ZSWIM8 Zinc finger SWIM domain-containing protein 8 in Homo sapiens

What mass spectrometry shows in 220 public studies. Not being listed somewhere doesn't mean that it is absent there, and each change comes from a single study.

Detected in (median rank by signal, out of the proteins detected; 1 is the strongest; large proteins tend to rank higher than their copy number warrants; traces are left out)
• saliva | rank 610 of 1000 (1 study)
• prostate cancer cells | rank 2100 of 9600 (1 study)
• Ewing sarcoma cells | rank 2100 of 7300 (1 study)
• fibroblasts (Homo sapiens with Murine respirovirus) | rank 2400 of 7300 (1 study)
• cultured breast cell line | rank 2300 of 6900 (1 study)
• aortic smooth muscle cells | rank 2400 of 5300 (1 study)
• HFFF-TERT fibroblasts (Homo sapiens with Human betaherpesvirus 5) | rank 3000 of 7800 (1 study)
• fibroblasts | rank 2700 of 6000 (2 studies, 2300 to 3000)
• dermal microvascular endothelial cells | rank 2800 of 6500 (1 study)
• skeletal muscle fibers | rank 2000 of 3200 (1 study)
• fibroblasts (Homo sapiens with human cytomegalovirus) | rank 2800 of 6600 (1 study)
• platelets | rank 2000 of 3100 (1 study)
• LM2 cells | rank 3100 of 7400 (1 study)
• skeletal muscle | rank 2600 of 5100 (1 study)
• adrenal gland | rank 2900 of 6300 (1 study)
• D283 Med cells | rank 3700 of 9600 (1 study)
• testis | rank 2800 of 5700 (1 study)
• umbilical vein endothelial cells | rank 3100 of 6500 (1 study)
• kidney tubular epithelial cells | rank 3700 of 9200 (1 study)
• glioma stem cells | rank 3600 of 8500 (2 studies, 2900 to 4200)
• skin | rank 2800 of 5300 (2 studies, 2100 to 3600)
• HFFF-TERT fibroblasts (Homo sapiens with human cytomegalovirus) | rank 3000 of 5800 (1 study)
• iPSC-derived dopaminergic neurons | rank 3700 of 8800 (1 study)
• RC-K8 cells | rank 3500 of 7800 (1 study)
• Flp-In T-REx 293 cells | rank 3800 of 8300 (1 study)
• MCF10A cells | rank 3800 of 8400 (2 studies, 1700 to 6000)
• mesangial cells | rank 3500 of 6800 (1 study)
• esophagus | rank 3300 of 6000 (1 study)
• hTERT RPE-1 cells | rank 3800 of 7800 (2 studies, 3000 to 4600)
• SK-MEL-28 cells | rank 4500 of 11000 (1 study)
• TIG-3 cells | rank 3500 of 6700 (1 study)
• skin fibroblasts | rank 3300 of 5700 (3 studies, 2600 to 6200)
• foreskin fibroblasts | rank 3700 of 7200 (1 study)
• 1321N1 cells | rank 4500 of 11000 (1 study)
• MFM223 and MDA-MB-231 cells | rank 3600 of 6900 (1 study)
• sperm | rank 3600 of 6800 (2 studies, 2900 to 4400)
• SH-SY5Y cells | rank 4000 of 8000 (10 studies, middle half 4000 to 4500)
• EBC-1 cells | rank 3800 of 7100 (1 study)
• PSN1 cells | rank 4300 of 8900 (1 study)
• liver sinusoidal endothelial cells | rank 3800 of 6800 (1 study)
• Merkel cell carcinoma xenograft tumor (Homo sapiens with Mus musculus) | rank 4700 of 11000 (1 study)
• HEK293 cells | rank 3900 of 7300 (17 studies, middle half 3600 to 4600)
• NCI-H660 cells | rank 4500 of 9500 (1 study)
• 1BR3-hTERT cells | rank 4000 of 7400 (1 study)
• MM.1S cells | rank 4100 of 7600 (2 studies, 3400 to 4800)
• MDA-MB-468 cells | rank 4500 of 8800 (2 studies, 4400 to 4600)
• PC-3 cells | rank 4200 of 7500 (5 studies, 2500 to 4700)
• RKO cells | rank 4000 of 6500 (2 studies, 3300 to 4600)
• BT-549 cells | rank 4300 of 7500 (1 study)
• Huh7 cells | rank 4900 of 9800 (3 studies, 4500 to 4900)
• head and neck squamous cell carcinoma tumor | rank 4700 of 9200 (1 study)
• organotypic epidermis | rank 4100 of 6700 (1 study)
• MEL202 R625G-DEG cells | rank 4400 of 7900 (1 study)
• HMC3 cells | rank 4500 of 8200 (1 study)
• HEK293T cells | rank 4500 of 8100 (7 studies, 3300 to 6400)
• NB1 cells | rank 4600 of 8300 (2 studies, 3800 to 5400)
• LNCaP AI cells | rank 4100 of 6700 (1 study)
• OV81.2 cells | rank 4300 of 7200 (1 study)
• granulosa cells | rank 3900 of 5700 (1 study)
• cultured cancer cells | rank 4700 of 8300 (1 study)
• OVCAR-8 cells | rank 4100 of 6300 (2 studies, 3900 to 4300)
• prefrontal cortex | rank 4800 of 8500 (1 study)
• Flp-In 293 cells | rank 4600 of 7700 (1 study)
• A549 cells | rank 4100 of 6200 (3 studies, 2100 to 5200)
• A-498 cells | rank 4500 of 7400 (1 study)
• cancer cell lines | rank 4500 of 7300 (1 study)
• HEK293 Flp-In cells | rank 4900 of 8400 (1 study)
• mammary xenograft tumor (Homo sapiens with Mus musculus) | rank 4800 of 8100 (1 study)
• MDA-MB-231 cells | rank 5100 of 9300 (5 studies, 2900 to 6000)
• pancreatic tumor | rank 4700 of 7600 (1 study)
• DLD-1 cells | rank 5100 of 9300 (2 studies, 3900 to 6400)
• HCT116 cells | rank 5000 of 8800 (4 studies, 4200 to 6200)
• BLM cells | rank 4700 of 7700 (1 study)
• NCI-H929 cells | rank 4900 of 8500 (1 study)
• CD8+ CAR-T cells | rank 4300 of 6400 (1 study)
• induced neurons | rank 4700 of 7600 (3 studies, 4000 to 4700)
• COR-L24 cells | rank 5000 of 8500 (1 study)
• SK-MEL-147 cells | rank 4800 of 8000 (1 study)
• placenta barrier model | rank 4500 of 7000 (1 study)
• brain | rank 4300 of 6300 (1 study)
• SUM159PT cells | rank 4500 of 6800 (2 studies, 4400 to 4500)
• MV4-11 cells | rank 4900 of 8100 (2 studies, 3900 to 5800)
• 22Rv1 cells | rank 4500 of 7000 (2 studies, 4500 to 4600)
• tumor | rank 4300 of 6200 (1 study)
• cholangiocytes | rank 4700 of 7500 (1 study)
• synovial membrane | rank 4600 of 7000 (1 study)
• BT-474 cells | rank 4900 of 8000 (2 studies, 4000 to 5800)
• HepG2 cells | rank 5100 of 8500 (3 studies, 2800 to 6100)
• heart left ventricle | rank 4500 of 6800 (2 studies, 3500 to 5500)
• embryoid bodies | rank 4700 of 7200 (1 study)
• TT cells | rank 5000 of 8100 (1 study)
• LS180 cells | rank 5800 of 11000 (1 study)
• GSC456 glioblastoma stem cells | rank 4700 of 7000 (1 study)
• LNCaP cells | rank 5300 of 8800 (1 study)
• HMy2.C1R cells | rank 4900 of 7700 (1 study)
• OCI-Ly1 cells | rank 5000 of 7900 (1 study)
• Jurkat cells | rank 4900 of 7700 (3 studies, 4400 to 5500)
• NCI-H2030 cells | rank 5000 of 7900 (1 study)
• MD55A3 cells | rank 5000 of 7700 (1 study)
• A549 cells (Homo sapiens with Influenza A virus) | rank 5200 of 8600 (1 study)
• mesenchymal stem cells | rank 4700 of 6800 (1 study)
• pancreatic islets | rank 4800 of 6900 (1 study)
• K562 cells | rank 5100 of 7900 (6 studies, 4800 to 5300)
• induced pluripotent stem cells | rank 5000 of 7600 (4 studies, 4200 to 5600)
• SaOS-2 cells | rank 4800 of 7000 (1 study)
• BT-20 cells | rank 5200 of 8100 (1 study)
• MCF-7 cells | rank 5000 of 7400 (7 studies, 3600 to 5100)
• SK-MEL-2 cells | rank 5300 of 8000 (1 study)
• endothelial colony forming cells | rank 5400 of 8300 (1 study)
• medulloblastoma | rank 5300 of 8200 (1 study)
• NALM-6 cells | rank 5300 of 8100 (1 study)
• U2OS cells | rank 5300 of 8000 (5 studies, 3500 to 6000)
• lentoid bodies | rank 5500 of 8700 (1 study)
• iPSC-derived retinal pigment epithelium | rank 5200 of 7600 (1 study)
• iPSC-derived neurons | rank 5400 of 8200 (2 studies, 5100 to 5600)
• T-REx-293 cells | rank 5600 of 8900 (1 study)
• medulloblastoma tumor | rank 5400 of 8300 (1 study)
• A375 cells | rank 5300 of 8000 (4 studies, 2200 to 6100)
• lung endothelial cells | rank 5500 of 8500 (1 study)
• renal proximal tubular epithelial cells | rank 5200 of 7500 (1 study)
• iPSC-derived neural cells | rank 5500 of 8300 (1 study)
• NCI-H1975 cells | rank 5400 of 7900 (1 study)
• SEM cells | rank 5500 of 8100 (1 study)
• HT-1080 cells | rank 5600 of 8500 (2 studies, 5400 to 5800)
• aortic endothelial cells | rank 5700 of 8600 (1 study)
• liver endothelial cells | rank 5600 of 8400 (1 study)
• kidney endothelial cells | rank 5600 of 8500 (1 study)
• HUVEC | rank 5600 of 8500 (3 studies, 3200 to 5800)
• blood outgrowth endothelial cells | rank 5600 of 8300 (1 study)
• brain endothelial cells | rank 5700 of 8500 (1 study)
• MAST109 cells | rank 5800 of 8700 (1 study)
• Mast97 cells | rank 5900 of 8700 (1 study)
• cardiac endothelial cells | rank 5800 of 8400 (1 study)
• embryonic stem cells | rank 6100 of 9300 (2 studies, 6000 to 6300)
• KCNR cells | rank 6000 of 8700 (1 study)

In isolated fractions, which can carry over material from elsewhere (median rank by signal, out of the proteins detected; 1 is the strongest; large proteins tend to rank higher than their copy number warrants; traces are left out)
• MDA-MB-231 cells, mitochondria | rank 230 of 2100 (1 study)
• MCF-12F cells, mitochondria | rank 450 of 2100 (1 study)

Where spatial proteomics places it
• cytosol | NCI-H1975 cells, NCI-H2009 cells, HEK293 cells
• cytosol, including cytoskeleton | HCC827 cells, MCF7 cells, NCI-H322 cells

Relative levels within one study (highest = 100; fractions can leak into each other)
• pleura cancer cell lines 100, central nervous system cancer cell lines 64, kidney cancer cell lines 62, breast cancer cell lines 60, down to thyroid cancer cells 32
• BT-549 cells 100, HCC1187 cells 86, SK-BR-3 cells 84, LCC2 cells 74, down to HCC1937 cells 51
• HCC2157 cells 100, BT-549 cells 61, SUM185PE cells 51, MDA-MB-453 cells 49, down to MDA-MB-231 cells 39
• foreskin fibroblasts 100, embryoid bodies 56, induced pluripotent stem cells 54
• SK-N-AS cells 100, HEK293T cells 73, CAL-33 cells 73, Jurkat cells 41
• MDA-MB-231 cells mitochondria 100, MCF-12F cells mitochondria 42, T47D cells mitochondria 16

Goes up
• cisplatin vs dimethylformamide vehicle [human A549 lung carcinoma cells]: 1.6× (n=5)
• auxin-induced UPF1 depletion (12 h) vs DMSO [human HCT116 cells with auxin-inducible degron-tagged UPF1]: 1.7× (n=3)
• auxin-induced UPF1 depletion (15 h) vs DMSO [human HCT116 cells with auxin-inducible degron-tagged UPF1]: 2.4× (n=5)
• auxin-induced UPF1 depletion (18 h) vs DMSO [human HCT116 cells with auxin-inducible degron-tagged UPF1]: 2.2× (n=5)
• auxin-induced UPF1 depletion (24 h) vs DMSO [human HCT116 cells with auxin-inducible degron-tagged UPF1]: 2.5× (n=4)
• chronic heat stress 39 °C for 4 days vs 37 °C, Hsp90α knockout [human HEK293T cells]: 1.6× (n=3)
• Torin2 (24 h) vs DMSO [human HMC3 microglial cells]: 1.8× (n=3)
• PHD2 and GSTP1 double knockout vs control [human HT29 colorectal cancer cells]: 1.7× (n=3)
• Ngn2-induced neurons (18 days) vs hiPSCs [human hiPSC-derived Ngn2-induced neurons vs human hiPSCs]: 2.7× (n=2)
• day 1 vs day 0 of neuronal differentiation [H9 human embryonic stem cells differentiating into induced neurons by NGN2 induction]: 1.5× (n=2)
• day 2 vs day 0 of neuronal differentiation [H9 human embryonic stem cells differentiating into induced neurons by NGN2 induction]: 1.8× (n=2)
• day 4 vs day 0 of neuronal differentiation [H9 human embryonic stem cells differentiating into induced neurons by NGN2 induction]: 1.6× (n=2)
• day 6 vs day 0 of neuronal differentiation [H9 human embryonic stem cells differentiating into induced neurons by NGN2 induction]: 1.7× (n=2); this study has 3 more such comparisons
• day 7 of neuronal induction vs undifferentiated iPSCs [human iPSC-derived cells carrying doxycycline-inducible NGN2, cultured feeder-free]: 2× (n=3)
• day 14 of neuronal induction vs undifferentiated iPSCs [human iPSC-derived cells carrying doxycycline-inducible NGN2, cultured feeder-free]: 2.2× (n=3)
• day 3 of neuronal differentiation vs undifferentiated iPSCs [human KOLF2.1J iPSCs differentiated into neurons in culture]: 2× (n=5)
• day 7 of neuronal differentiation vs undifferentiated iPSCs [human KOLF2.1J iPSCs differentiated into neurons in culture]: 2.5× (n=5)
• day 10 of neuronal differentiation vs undifferentiated iPSCs [human KOLF2.1J iPSCs differentiated into neurons in culture]: 1.9× (n=5)
• day 14 of neuronal differentiation vs undifferentiated iPSCs [human KOLF2.1J iPSCs differentiated into neurons in culture]: 2.2× (n=5)
• day 21 of neuronal differentiation vs undifferentiated iPSCs [human KOLF2.1J iPSCs differentiated into neurons in culture]: 2.1× (n=5)
• apical-out suspension culture vs Matrigel culture, both in differentiation medium for 6 days [human jejunal enteroids derived from adult stem cells]: 2.4× (n=4)
• NEDD4 siRNA knockdown vs control siRNA [human MDA-MB-231 breast cancer cells]: 1.8× (n=3)
• palbociclib (7 days) vs DMSO, in serum-containing medium [human MDA-MB-231 breast cancer cells]: 1.6× (n=2)
• WEHI-092 (10 µM, 24 h) vs DMSO [human MiaPaCa-2 pancreatic cancer cells]: 1.6× (n=5)
• PC3 prostate cancer cells vs benign RWPE-1 cells, both in MEM [human PC3 prostate cancer cells vs human RWPE-1 benign prostate epithelial cells]: 2.3× (n=3)
• CTCF degradation by IAA (48 h) vs untreated [human SEM B-cell acute lymphoblastic leukemia cells carrying an auxin-inducible degron on CTCF]: 1.4× (n=3)
• retinoic acid in 3% FBS for 6 days vs undifferentiated [human SH-SY5Y neuroblastoma cells]: 1.6× (n=3)
• 2% DMSO vs N2B27 medium without DMSO [human naive pluripotent stem cells differentiated in 2D culture toward trophectoderm]: 2.2×
• prostratin vs untreated [human U1 promonocytic cells latently infected with HIV-1]: 1.5× (n=3)
• DON plus prostratin vs untreated [human U1 promonocytic cells latently infected with HIV-1]: 1.4× (n=3)
• prostratin vs untreated [human U937 promonocytic cells]: 1.4× (n=3)
• DON vs untreated [human U937 promonocytic cells]: 1.3× (n=3)
• 1 nM R1881 for 14 h vs DMSO [human VCaP prostate cancer cells after 2 days in hormone-deprived medium]: 1.6× (n=3)
• 1 nM R1881 for 28 h vs DMSO [human VCaP prostate cancer cells after 2 days in hormone-deprived medium]: 1.7× (n=3)
• reconditioning with whole blood vs decellularized [tissue-engineered human veins]: 1.7× (n=15)

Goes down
• DZNep vs vehicle, mock-infected [human A549-ACE2 cells]: quantified only in mock vehicle (n=4)
• DZNep vs vehicle, SARS-CoV infected [human A549-ACE2 cells]: quantified only in SARS-CoV vehicle (n=4)
• STBD1 siRNA knockdown vs control siRNA [human clear cell renal cell carcinoma (ccRCC) cell line cells]: 2× (n=3)
• cortical organoids (IDMA medium) vs undifferentiated iPSCs [10-week cortical organoids differentiated from human induced pluripotent stem cells vs human induced pluripotent stem cells (UCLiOO017-A-1 line)]: quantified only in iPSC (n=3)
• CB039 (24 h) vs DMSO [human HCT-116 colon cancer cells]: 2.3× (n=4)
• CB093 (24 h) vs DMSO [human HCT-116 colon cancer cells]: 1.8× (n=4)
• narciclasine (24 h) vs DMSO [human HMC3 microglial cells]: 1.8× (n=3)
• LNCaP prostate cancer cells vs benign RWPE-1 cells, both in MEM [human LNCaP prostate cancer cells vs human RWPE-1 benign prostate epithelial cells]: 1.6× (n=3)
• JNJ-64619178 plus indisulam (96 h) vs DMSO [human PSN1 pancreatic cancer cells]: 1.9× (n=8)

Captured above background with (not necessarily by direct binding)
• FLAG-RSK3 pull-down vs empty FLAG vector pull-down [anti-FLAG pull-downs from human 293GP cells]: quantified only in FLAG-RSK3 (n=3)
• V5-CT45 pull-down vs V5 alone [anti-V5 pull-downs from human COV318 ovarian cancer cells]: quantified only in COV318 V5-CT45 (n=3)
• APEX2-ILK induced vs not induced [streptavidin pull-downs of BN2-labeled proteins from human cells with doxycycline-inducible APEX2-ILK]: 2.3× (n=3)
• ZCCHC4-GFP pull-down vs GFP alone [anti-GFP pull-downs from human HEK293 cells expressing ZCCHC4-GFP vs anti-GFP pull-downs from human HEK293 cells expressing GFP]: quantified only in ZCCHC4-GFP (n=6)
• GFP-METTL9 pull-down vs GFP alone [GFP-Trap pull-downs from human HEK-293 T-REx Flp-In cells]: quantified only in GFP-METTL9 (n=3)
• APEX2-ULK1 vs APEX2 alone, both with non-targeting siRNA [APEX2 proximity-labelling streptavidin pull-downs from human HEK293 Flp-In T-REx cells]: 4.4× (n=3)
• APEX2-ULK1 vs APEX2 alone, both with FIP200 siRNA [APEX2 proximity-labelling streptavidin pull-downs from human HEK293 Flp-In T-REx cells]: 2.4× (n=3)
• TurboID-RNF10 (24 h) pull-down vs TurboID-eGFP (6 h induction) pull-down [streptavidin pull-downs of biotinylated proteins from human HEK293 Flp-In cells expressing TurboID-RNF10 vs streptavidin pull-downs of biotinylated proteins from human HEK293 Flp-In cells expressing TurboID-eGFP]: 5.4× (n=3)
• FLAG-STREP-Elongin-C/MYC-Elongin-B pull-down vs FLAG-STREP empty vector pull-down [anti-FLAG/STREP affinity purifications from human HEK293T cells]: quantified only in Elongin-C bait (n=3)
• PRICKLE3 miniTurboID vs miniTurboID alone [streptavidin pull-downs of biotinylated proteins from human HEK293 T-REx cells expressing miniTurboID-V5]: 4.3× (n=5)
• NS1 T585E-GFP pull-down vs GFP alone [anti-GFP pull-downs from human Hep3B hepatocellular carcinoma cells]: 2.7× (n=4)
• anti-GATA4 pull-down from wild-type vs GATA4-knockout cells [anti-GATA4 pull-downs from nuclear extracts of human iPSC-derived cardiac progenitors]: quantified only in wild type (n=3)
• TYK2-TurboID vs TurboID-GFP-NES, no IFN-α2 [streptavidin pull-downs of biotinylated proteins from human MRC-5/hTERT lung fibroblasts expressing TurboID fusions]: quantified only in TYK2 0 min (n=3)
• TYK2-TurboID vs TurboID-GFP-NES, both with IFN-α2 for 20 min [streptavidin pull-downs of biotinylated proteins from human MRC-5/hTERT lung fibroblasts expressing TurboID fusions]: quantified only in TYK2 20 min (n=3)
• TYK2-TurboID vs TurboID-GFP-NES, both with IFN-α2 for 120 min [streptavidin pull-downs of biotinylated proteins from human MRC-5/hTERT lung fibroblasts expressing TurboID fusions]: quantified only in TYK2 120 min (n=3)
• GFP-WDR34 full-length pull-down vs GFP alone [anti-GFP pull-downs from human hTERT-RPE1 WDR34-knockout cells stably expressing GFP-tagged proteins]: 2.2× (n=2)
• GFP-WDR34 wild type pull-down vs GFP alone [GFP-Trap pull-downs from human RPE1 WDR34 knockout cells stably expressing GFP-tagged proteins]: 2× (n=2)
• APEX2-ULK1 wild type vs APEX2 alone, both tethered to mitochondria [APEX2 proximity-labelling streptavidin pull-downs from human U2OS Flp-In T-REx cells expressing mitochondria-anchored FRB-FIS1]: 4.9× (n=3)

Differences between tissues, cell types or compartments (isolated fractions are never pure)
• membrane/organelle fraction vs cytosol, resting cells [Homo sapiens CD4+ T cells]: 2× lower (n=3)
• fibroblasts vs iPSCs [Homo sapiens]: 1.9× higher (n=3)

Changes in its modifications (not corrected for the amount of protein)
• S1092 phosphorylation (A7E2V4): 10% serum (10 min) vs untreated [human cardiac myocytes (HCM) in culture]: 1.5× higher (n=4)
• S1092 phosphorylation (A7E2V4): MRTX1257 (72 h) vs DMSO [human NCI-H358 lung cancer cells]: 1.8× higher (n=4)
• S1092 phosphorylation (A7E2V4): 10% serum (10 min) vs untreated [human MIA PaCa-2 cells]: 2.7× lower (n=4)
• S1130 phosphorylation (A7E2V4): 10% serum (10 min) vs untreated [human cardiac myocytes (HCM) in culture]: 2× lower (n=4)
• S1130 phosphorylation (A7E2V4): 10% serum (10 min) vs untreated [human DLD-1 cells]: 1.6× lower (n=4)
• S1130 phosphorylation (A7E2V4): MRTX1257 (24 h) vs DMSO [human NCI-H358 lung cancer cells]: 1.7× higher (n=4)
• S1130 phosphorylation (A7E2V4): MRTX1257 (72 h) vs DMSO [human NCI-H358 lung cancer cells]: 2.5× higher (n=4)
• S1130 phosphorylation (A7E2V4): 10% serum (10 min) vs untreated [human HaCaT cells]: 2.4× lower (n=4)
• S1130 phosphorylation (A7E2V4): 10% serum (10 min) vs untreated [human MIA PaCa-2 cells]: 2× lower (n=4)
• S1130 phosphorylation (A7E2V4): vvDD-IL2 vaccinia virus infection vs mock [human PANC-1 pancreatic carcinoma cells]: 1.3× lower (n=4)
• S1153 phosphorylation (A7E2V4): 10 µM ALGERNON (72 h) vs untreated [human U251 glioblastoma cells]: 1.8× lower (n=4)
• S1156 phosphorylation (A7E2V4): differentiated adipocytes (solvent) vs preadipocytes [differentiated human SGBS adipocytes at day 12 vs human SGBS preadipocytes]: 2.3× higher (n=4)
• S1172 phosphorylation (A7E2V4): 10% serum (10 min) vs untreated [human cardiac myocytes (HCM) in culture]: 4.1× higher (n=4)
• S1172 phosphorylation (A7E2V4): 10% serum (10 min) vs untreated [human ML-1 cells]: 5.2× higher (n=4)
• S1202 phosphorylation (A7E2V4): vvDD-IL2 vaccinia virus infection vs mock [human PANC-1 pancreatic carcinoma cells]: 1.3× lower (n=4)
• S1836 phosphorylation (A7E2V4): CRP-XL (10 µg/ml, 5 min) vs resting [washed blood platelets from healthy adult volunteers]: 27× higher (n=5)
• S1836 phosphorylation (A7E2V4): okadaic acid vs untreated [human retinal pigment epithelial cells]: 1.6× higher (n=3)
• S48 phosphorylation (A7E2V4): 10% serum (10 min) vs untreated [human HaCaT cells]: 3.6× higher (n=4)
• S48 phosphorylation (A7E2V4): monkeypox virus infection (12 h) vs mock [human foreskin fibroblast HFF-1 cells]: 2.1× higher (n=5)
• S48 phosphorylation (A7E2V4): monkeypox virus infection (24 h) vs mock [human foreskin fibroblast HFF-1 cells]: 1.6× higher (n=5)
• S48 phosphorylation (A7E2V4): copanlisib plus subasumstat (24 h) vs vehicle control (24 h) [human pancreatic ductal adenocarcinoma cells]: 1.8× higher (n=3)
• S48 phosphorylation (A7E2V4): DYRK1A(WT)-SFB overexpression vs parental [human RPE-1 retinal pigment epithelial cells]: 1.5× higher (n=4)
• S48 phosphorylation (A7E2V4): kinase-dead DYRK1A(K188R)-SFB vs wild-type DYRK1A-SFB overexpression [human RPE-1 retinal pigment epithelial cells]: 1.5× lower (n=4)
• S48 and/or S53 phosphorylation (A7E2V4): 30 min anti-IgM stimulation vs unstimulated, both with DMSO solvent [human BL-2 Burkitt lymphoma cells]: 1.5× higher (n=2)
• S53 phosphorylation (A7E2V4): MRTX1257 (72 h) vs DMSO [human NCI-H358 lung cancer cells]: 2× higher (n=4)
• S53 phosphorylation (A7E2V4): DYRK1A(WT)-SFB overexpression vs parental [human RPE-1 retinal pigment epithelial cells]: 1.4× higher (n=4)
• S53 phosphorylation (A7E2V4): kinase-dead DYRK1A(K188R)-SFB vs wild-type DYRK1A-SFB overexpression [human RPE-1 retinal pigment epithelial cells]: 1.3× lower (n=4)
• S53 phosphorylation (A7E2V4): 4 days vs 0 min of differentiation [human pluripotent stem cells differentiating into cerebral organoids]: 1.5× lower (n=4)
• S53 phosphorylation (A7E2V4): additional 10% serum (10 min) vs untreated [human SU-DHL-4 cells]: 5.3× lower (n=4)
• S53 phosphorylation (A7E2V4): MRTX1257 (72 h) vs DMSO [human SW837 colorectal cancer cells]: 1.3× higher (n=4)
• S567 phosphorylation (A7E2V4): CT45 siRNA vs control siRNA, untreated [human 59M ovarian cancer cells]: 2.1× lower (n=4)
• S567 phosphorylation (A7E2V4): MRTX1257 (24 h) vs DMSO [human NCI-H358 lung cancer cells]: 1.3× lower (n=4)
• S567 phosphorylation (A7E2V4): MRTX1257 (72 h) vs DMSO [human NCI-H358 lung cancer cells]: 1.6× higher (n=4)
• S567 phosphorylation (A7E2V4): vvDD-IL2 vaccinia virus infection vs mock [human PANC-1 pancreatic carcinoma cells]: 1.5× higher (n=4)
• S567 phosphorylation (A7E2V4): okadaic acid vs untreated [human retinal pigment epithelial cells]: 1.4× lower (n=3)
• S593 phosphorylation (A7E2V4): vvDD-IL2 vaccinia virus infection vs mock [human PANC-1 pancreatic carcinoma cells]: 1.5× lower (n=4)
• S598 phosphorylation (A7E2V4): okadaic acid vs untreated [human retinal pigment epithelial cells]: 1.5× higher (n=3)